Title: Bos taurus AKAP2 (Paralemmin 2)

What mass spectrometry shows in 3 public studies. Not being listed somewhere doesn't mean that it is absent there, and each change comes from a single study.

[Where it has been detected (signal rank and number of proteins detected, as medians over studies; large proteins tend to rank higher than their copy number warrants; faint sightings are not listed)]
* testis; #580 of 4400 (1 study)
* cumulus cells; #940 of 2100 (1 study)
* anterior pituitary; #2500 of 3800 (1 study)